Title: Rattus norvegicus tRNA wybutosine-synthesizing protein 3 homolog (Tyw3) [D3ZHR8]

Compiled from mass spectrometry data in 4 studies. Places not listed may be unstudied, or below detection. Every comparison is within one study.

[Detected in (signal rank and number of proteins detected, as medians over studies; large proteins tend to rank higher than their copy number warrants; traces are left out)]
• INS-1E cells | no. 4200 of 10000 (1 study)
• heart primordium | no. 4600 of 7200 (1 study)
• kidney | no. 5300 of 7600 (2 studies, 5000 to 5500)

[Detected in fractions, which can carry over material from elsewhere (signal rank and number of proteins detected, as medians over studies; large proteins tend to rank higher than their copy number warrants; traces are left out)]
• INS-1E cells, cytoplasm | no. 1900 of 6800 (1 study)

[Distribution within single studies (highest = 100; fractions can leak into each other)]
• fractions of INS-1E cells: cytoplasm 100, whole 28

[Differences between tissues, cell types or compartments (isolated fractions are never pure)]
• cytoplasm vs total lysate — Rattus norvegicus INS-1E cells — 2.4x higher (n=3)
• membrane fraction vs total lysate — Rattus norvegicus INS-1E cells — quantified only in total (n=3)
• nucleus vs total lysate — Rattus norvegicus INS-1E cells — quantified only in total (n=3)